# RTF1, RTF1 homolog, Paf1/RNA polymerase II complex component, Sus scrofa

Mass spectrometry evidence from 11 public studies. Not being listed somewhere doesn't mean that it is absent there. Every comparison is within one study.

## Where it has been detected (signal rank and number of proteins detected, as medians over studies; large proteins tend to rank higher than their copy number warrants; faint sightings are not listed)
granulosa cells	rank 820 of 4300 (1 study)
anterior pituitary cells	rank 1100 of 6400 (1 study)
endometrium	rank 1600 of 5100 (1 study)
pancreatic ductal organoids	rank 2500 of 8300 (1 study)
pituitary gland	rank 2200 of 6400 (1 study)
peripheral blood mononuclear cells	rank 1800 of 2800 (1 study)
right ventricle	rank 2900 of 5000 (1 study)
right atrium	rank 3000 of 5200 (1 study)
left atrium	rank 3000 of 5200 (1 study)
longissimus dorsi muscle	rank 3000 of 5100 (1 study)
liver	rank 3200 of 5600 (1 study)
pancreas	rank 3500 of 6500 (2 studies, 3100 to 3900)
left ventricle	rank 3100 of 5000 (1 study)

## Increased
6 months vs 0 months old, large-body Lijiang pigs — longissimus dorsi muscle of large-body Lijiang pigs — 5.6× (n=3)